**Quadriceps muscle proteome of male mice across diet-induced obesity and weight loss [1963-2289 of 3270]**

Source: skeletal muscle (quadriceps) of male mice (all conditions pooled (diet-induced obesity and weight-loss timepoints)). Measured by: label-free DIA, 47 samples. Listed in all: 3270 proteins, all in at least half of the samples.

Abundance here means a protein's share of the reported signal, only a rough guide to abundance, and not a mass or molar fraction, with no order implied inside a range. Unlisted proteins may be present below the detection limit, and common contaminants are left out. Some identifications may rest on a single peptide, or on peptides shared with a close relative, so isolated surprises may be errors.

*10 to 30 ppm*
Abcf1 ATP-binding cassette sub-family F member 1
Abcg2 Broad substrate specificity ATP-binding cassette transporter ABCG2
Add3 Gamma-adducin
Ap1m1 AP-1 complex subunit mu-1
Arf5 ADP-ribosylation factor 5
Arhgap17 Rho GTPase-activating protein 17
Arih2 E3 ubiquitin-protein ligase ARIH2
Bag6 Large proline-rich protein BAG6
Ccdc9 Coiled-coil domain-containing protein 9
Chp1 Calcineurin B homologous protein 1
Cirbp Cold-inducible RNA-binding protein
Clpb Mitochondrial disaggregase
Cltb Clathrin light chain B
Coa3 Cytochrome c oxidase assembly factor 3 homolog, mitochondrial
Cope Coatomer subunit epsilon
Cox7b Cytochrome c oxidase subunit 7B, mitochondrial
Cul1 Cullin-1
Dcun1d1 DCN1-like protein 1
Ddx5 Probable ATP-dependent RNA helicase DDX5
Dnajb2 DnaJ homolog subfamily B member 2
Dnm2 Dynamin-2
Eif2s3x Eukaryotic translation initiation factor 2 subunit 3, X-linked
Emc9 ER membrane protein complex subunit 9
Fdps Farnesyl pyrophosphate synthase
Fsd2 Fibronectin type III and SPRY domain-containing protein 2
Gfm2 Ribosome-releasing factor 2, mitochondrial
Gna11 Guanine nucleotide-binding protein subunit alpha-11
Gss Glutathione synthetase
Hccs Holocytochrome c-type synthase
Hnrnph2 Heterogeneous nuclear ribonucleoprotein H2
Hp1bp3 Heterochromatin protein 1-binding protein 3
Hprt1 Hypoxanthine-guanine phosphoribosyltransferase
Ksr1 Kinase suppressor of Ras 1
Lama5 Laminin subunit alpha-5
Lcp1 Plastin-2
Lsm3 U6 snRNA-associated Sm-like protein LSm3
Map4k1 Mitogen-activated protein kinase kinase kinase kinase 1
Mfap4 Microfibril-associated glycoprotein 4
Mlf2 Myeloid leukemia factor 2
Mob1b/Mob1a MOB kinase activator 1B
Mrpl45 Large ribosomal subunit protein mL45
Mrpl49 Large ribosomal subunit protein mL49
Mrps2 Small ribosomal subunit protein uS2m
Mybbp1a Myb-binding protein 1A
Ndufaf2 NADH dehydrogenase [ubiquinone] 1 alpha subcomplex assembly factor 2
Nefm Neurofilament medium polypeptide
Neu2 Sialidase-2
Ntpcr Cancer-related nucleoside-triphosphatase homolog
Osbpl1a Oxysterol-binding protein-related protein 1
Oxnad1 Oxidoreductase NAD-binding domain-containing protein 1
P01796 Ig heavy chain V-III region A4
Pdcl3 Phosducin-like protein 3
Pgm2l1 Glucose 1,6-bisphosphate synthase
Picalm Phosphatidylinositol-binding clathrin assembly protein
Pip4k2b Phosphatidylinositol 5-phosphate 4-kinase type-2 beta
Por NADPH--cytochrome P450 reductase
Ppp2r5c Serine/threonine-protein phosphatase 2A 56 kDa regulatory subunit gamma isoform
Psip1 PC4 and SFRS1-interacting protein
Ptrh2 Peptidyl-tRNA hydrolase 2, mitochondrial
Rer1 Protein RER1
Rexo2 Oligoribonuclease, mitochondrial
Rrbp1 Ribosome-binding protein 1
S100a11 Protein S100-A11
Scarb2 Lysosome membrane protein 2
Sephs1 Selenide, water dikinase 1
Set Protein SET
Sfpq Splicing factor, proline- and glutamine-rich
Slc12a2 Solute carrier family 12 member 2
Sncg Gamma-synuclein
Snx2 Sorting nexin-2
Stk38 Serine/threonine-protein kinase 38
Timm10 Mitochondrial import inner membrane translocase subunit Tim10
Timmdc1 Complex I assembly factor TIMMDC1, mitochondrial
Tll2 Tolloid-like protein 2
Tmbim6 Bax inhibitor 1
Tmem161a Transmembrane protein 161A
Tmx3 Protein disulfide-isomerase TMX3
Tor1b Torsin-1B
Trim54 Tripartite motif-containing protein 54
Ttc38 Tetratricopeptide repeat protein 38
Tubb4a Tubulin beta-4A chain
Txndc12 Thioredoxin domain-containing protein 12
Uros Uroporphyrinogen-III synthase
Usp13 Ubiquitin carboxyl-terminal hydrolase 13
Usp24 Ubiquitin carboxyl-terminal hydrolase 24
Usp7 Ubiquitin carboxyl-terminal hydrolase 7
Vamp3 Vesicle-associated membrane protein 3
Vta1 Vacuolar protein sorting-associated protein VTA1 homolog
Yipf7 Protein YIPF7

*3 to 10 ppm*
Abhd5 1-acylglycerol-3-phosphate O-acyltransferase ABHD5
Abraxas2 BRISC complex subunit Abraxas 2
Ace Angiotensin-converting enzyme
Actr10 Actin-related protein 10
Actr1b Beta-centractin
Actrt1 Actin-related protein T1
Adprhl1 Inactive ADP-ribosyltransferase ARH2
Afg1l AFG1-like ATPase
Agpat2 1-acyl-sn-glycerol-3-phosphate acyltransferase beta
Ak4 Adenylate kinase 4, mitochondrial
Akt1s1 Proline-rich AKT1 substrate 1
Amacr Alpha-methylacyl-CoA racemase
Angptl7 Angiopoietin-related protein 7
Apoe Apolipoprotein E
Arl3 ADP-ribosylation factor-like protein 3
Arpc1a Actin-related protein 2/3 complex subunit 1A
Asb5 Ankyrin repeat and SOCS box protein 5
Ate1 Arginyl-tRNA--protein transferase 1
Atl3 Atlastin-3
Atp6v0d1 V-type proton ATPase subunit d 1
Atpaf1 ATP synthase mitochondrial F1 complex assembly factor 1
Atxn2 Ataxin-2
Brsk1/Brsk2 Serine/threonine-protein kinase BRSK1
C2cd2 C2 domain-containing protein 2
Ca1 Carbonic anhydrase 1
Cacnb3 Voltage-dependent L-type calcium channel subunit beta-3
Caprin1 Caprin-1
Carm1 Histone-arginine methyltransferase CARM1
Cbfb Core-binding factor subunit beta
Chmp1b1/Chmp1b2 Charged multivesicular body protein 1B1
Ciapin1 Anamorsin
Ckap4 Cytoskeleton-associated protein 4
Clic4 Chloride intracellular channel protein 4
Col14a1 Collagen alpha-1(XIV) chain
Copg1 Coatomer subunit gamma-1
Coro1c Coronin-1C
Cox20 Cytochrome c oxidase assembly protein COX20, mitochondrial
Cpne7 Copine-7
Cstf2/Cstf2t Cleavage stimulation factor subunit 2
Ctsl Procathepsin L
Cutc Copper homeostasis protein cutC homolog
Cygb Cytoglobin
Cystm1 Cysteine-rich and transmembrane domain-containing protein 1
Dcaf6 DDB1- and CUL4-associated factor 6
Dcakd Dephospho-CoA kinase domain-containing protein
Ddah2 Putative hydrolase DDAH2
Deptor DEP domain-containing mTOR-interacting protein
Dlg1 Disks large homolog 1
Dnajb11 DnaJ homolog subfamily B member 11
Dnajc7 DnaJ homolog subfamily C member 7
Dpp7 Dipeptidyl peptidase 2
Dpp9 Dipeptidyl peptidase 9
Drap1 Dr1-associated corepressor
Drc3 Dynein regulatory complex subunit 3
Dusp28 Dual specificity phosphatase 28
Eef1e1 Eukaryotic translation elongation factor 1 epsilon-1
Eif5b Eukaryotic translation initiation factor 5B
Emd Emerin
Entpd2 Ectonucleoside triphosphate diphosphohydrolase 2
Eri3 ERI1 exoribonuclease 3
Erlin1 Erlin-1
Ermp1 Endoplasmic reticulum metallopeptidase 1
Fem1al/Fem1c/Fem1aa Protein fem-1 homolog A-like
Fkbp5 Peptidyl-prolyl cis-trans isomerase FKBP5
Flad1 FAD synthase
Flot1 Flotillin-1
Fmo1 Flavin-containing monooxygenase 1
Fnta Protein farnesyltransferase/geranylgeranyltransferase type-1 subunit alpha
Gabarapl2 Gamma-aminobutyric acid receptor-associated protein-like 2
Gfus GDP-L-fucose synthase
Glg1 Golgi apparatus protein 1
Hacd3 Very-long-chain (3R)-3-hydroxyacyl-CoA dehydratase 3
Hbs1l HBS1-like protein
Hdlbp Vigilin
Hmbs Porphobilinogen deaminase
Hook3 Protein Hook homolog 3
Hras GTPase HRas
Hrg Histidine-rich glycoprotein
Hscb Iron-sulfur cluster co-chaperone protein HscB
Hsd11b1 11-beta-hydroxysteroid dehydrogenase 1
Hsdl1 Inactive hydroxysteroid dehydrogenase-like protein 1
Ifitm2 Interferon-induced transmembrane protein 2
Igfn1 Immunoglobulin-like and fibronectin type III domain-containing protein 1
Impdh1 Inosine-5'-monophosphate dehydrogenase 1
Impdh2 Inosine-5'-monophosphate dehydrogenase 2
Irgm1 Immunity-related GTPase family M protein 1
Itih2 Inter-alpha-trypsin inhibitor heavy chain H2
Itih3 Inter-alpha-trypsin inhibitor heavy chain H3
Kif26a Kinesin-like protein KIF26A
Kpna6 Importin subunit alpha-7
Lactb2 Endoribonuclease LACTB2
Lamp2 Lysosome-associated membrane glycoprotein 2
Lars2 Probable leucine--tRNA ligase, mitochondrial
Lbr Delta(14)-sterol reductase LBR
Lhpp Phospholysine phosphohistidine inorganic pyrophosphate phosphatase
Lin7a Protein lin-7 homolog A
Lin7c Protein lin-7 homolog C
Lman1 Protein ERGIC-53
Lmod2 Leiomodin-2
Lpl Lipoprotein lipase
Lpp Lipoma-preferred partner homolog
Lrrc2 Leucine-rich repeat-containing protein 2
Lrrc39 Leucine-rich repeat-containing protein 39
Lsm2 U6 snRNA-associated Sm-like protein LSm2
Lsm8 U6 snRNA-associated Sm-like protein LSm8
Lsmem1 Leucine-rich single-pass membrane protein 1
Luc7l2 Putative RNA-binding protein Luc7-like 2
Maip1 m-AAA protease-interacting protein 1, mitochondrial
Map7d1 MAP7 domain-containing protein 1
Mapk4 Mitogen-activated protein kinase 4
Mapkapk2 MAP kinase-activated protein kinase 2
Mapkapk3 MAP kinase-activated protein kinase 3
Marcks Myristoylated alanine-rich C-kinase substrate
Matr3 Matrin-3
Mbnl1 Muscleblind-like protein 1
Mesd LRP chaperone MESD
Mfn1 Mitofusin-1
Mix23 Protein MIX23
Mob2 MOB kinase activator 2
Mogs Mannosyl-oligosaccharide glucosidase
Mrc1 Macrophage mannose receptor 1
Mrpl10 Large ribosomal subunit protein uL10m
Mrpl14 Large ribosomal subunit protein uL14m
Mrpl17 Large ribosomal subunit protein bL17m
Mrpl18 Large ribosomal subunit protein uL18m
Mrpl22 Large ribosomal subunit protein uL22m
Mrpl23 Large ribosomal subunit protein uL23m
Mrpl39 Large ribosomal subunit protein mL39
Mrpl42 Large ribosomal subunit protein mL42
Mrps15 Small ribosomal subunit protein uS15m
Mrps27 Small ribosomal subunit protein mS27
Mrps28 Small ribosomal subunit protein bS1m
Mrps5 Small ribosomal subunit protein uS5m
Mrps7 Small ribosomal subunit protein uS7m
Mstn Growth/differentiation factor 8
Mtch1 Mitochondrial carrier homolog 1
Mtfr1l Mitochondrial fission regulator 1-like
Mtif2 Translation initiation factor IF-2, mitochondrial
Mup18/Mup6/Mup11/… Major urinary protein 18
Mylk Myosin light chain kinase, smooth muscle
Myorg Myogenesis-regulating glycosidase
Naa10 N-alpha-acetyltransferase 10
Ndufaf1 Complex I intermediate-associated protein 30, mitochondrial
Nfs1 Cysteine desulfurase
Nmt1 Glycylpeptide N-tetradecanoyltransferase 1
Npc1 NPC intracellular cholesterol transporter 1
Nrp1 Neuropilin-1
Nudcd2 NudC domain-containing protein 2
Nxn Nucleoredoxin
Oxsm 3-oxoacyl-[acyl-carrier-protein] synthase, mitochondrial
P01644 Ig kappa chain V-V region HP R16.7
P04945 Ig kappa chain V-VI region NQ2-6.1
P06330 Ig heavy chain V region AC38 205.12
P2rx6 P2X purinoceptor 6
Pam16 Mitochondrial import inner membrane translocase subunit TIM16
Parp1 Poly [ADP-ribose] polymerase 1
Parva Alpha-parvin
Parvb Beta-parvin
Pbk Lymphokine-activated killer T-cell-originated protein kinase
Pdxk Pyridoxal kinase
Pea15 Astrocytic phosphoprotein PEA-15
Pef1 Peflin
Pir Pirin
Pls3 Plastin-3
Pon2 Serum paraoxonase/arylesterase 2
Ppih Peptidyl-prolyl cis-trans isomerase H
Ppt1 Palmitoyl-protein thioesterase 1
Prpf19 Pre-mRNA-processing factor 19
Psme3 Proteasome activator complex subunit 3
Ptcd3 Small ribosomal subunit protein mS39
Pxmp2 Peroxisomal membrane protein 2
Rab3a Ras-related protein Rab-3A
Ranbp3 Ran-binding protein 3
Rbbp7 Histone-binding protein RBBP7
Rcn2 Reticulocalbin-2
Rnf170 E3 ubiquitin-protein ligase RNF170
Rpl22l1 Ribosomal protein eL22-like 1
Rps6kb2 Ribosomal protein S6 kinase beta-2
Rras2 Ras-related protein R-Ras2
Rsl1d1 Ribosomal L1 domain-containing protein 1
Sbf1 Myotubularin-related protein 5
Scn5a Sodium channel protein type 5 subunit alpha
Sema3c Semaphorin-3C
Senp7 Sentrin-specific protease 7
Serhl Serine hydrolase-like protein
Serpina6 Corticosteroid-binding globulin
Serpinb1a Leukocyte elastase inhibitor A
Serpine2 Glia-derived nexin
Setd3 Actin-histidine N-methyltransferase
Sf1 Splicing factor 1
Sh3bgrl Adapter Sh3bgrl
Sirt5 NAD-dependent protein deacylase sirtuin-5, mitochondrial
Slc16a1 Monocarboxylate transporter 1
Slc25a51 Mitochondrial nicotinamide adenine dinucleotide transporter SLC25A51
Slirp SRA stem-loop-interacting RNA-binding protein, mitochondrial
Snrpa U1 small nuclear ribonucleoprotein A
Snrpd1 Small nuclear ribonucleoprotein Sm D1
Sntb2 Beta-2-syntrophin
Sod3 Extracellular superoxide dismutase [Cu-Zn]
Spag9 C-Jun-amino-terminal kinase-interacting protein 4
Spast Spastin
Sra1 Steroid receptor RNA activator 1
Srm Spermidine synthase
Srp14 Signal recognition particle 14 kDa protein
Steap3 Metalloreductase STEAP3
Stk24 Serine/threonine-protein kinase 24
Stom Stomatin
Sub1 Activated RNA polymerase II transcriptional coactivator p15
Sun1 SUN domain-containing protein 1
Sync Syncoilin
Tbc1d9 TBC1 domain family member 9
Tbca Tubulin-specific chaperone A
Tfrc Transferrin receptor protein 1
Thtpa Thiamine-triphosphatase
Tlcd4 TLC domain-containing protein 4
Tma7 Translation machinery-associated protein 7
Tmem126b Complex I assembly factor TMEM126B, mitochondrial
Tmx1 Thioredoxin-related transmembrane protein 1
Trim28 Transcription intermediary factor 1-beta
Ttc19 Tetratricopeptide repeat protein 19, mitochondrial
Ubap2l Ubiquitin-associated protein 2-like
Ube2h Ubiquitin-conjugating enzyme E2 H
Ubl4a Ubiquitin-like protein 4A
Ublcp1 Ubiquitin-like domain-containing CTD phosphatase 1
Ubqln2 Ubiquilin-2
Ubr3 E3 ubiquitin-protein ligase UBR3
Ubxn6 UBX domain-containing protein 6
Ufl1 E3 UFM1-protein ligase 1
Upf1 Regulator of nonsense transcripts 1
Uqcc2 Ubiquinol-cytochrome c reductase complex assembly factor 2
Uqcc4 Ubiquinol-cytochrome c reductase complex assembly factor 4
Vps13c Intermembrane lipid transfer protein VPS13C
Vps28 Vacuolar protein sorting-associated protein 28 homolog
Vtn Vitronectin
Vwa1 von Willebrand factor A domain-containing protein 1
Wbp2 WW domain-binding protein 2
Wdr77 Methylosome protein WDR77
Wls Protein wntless homolog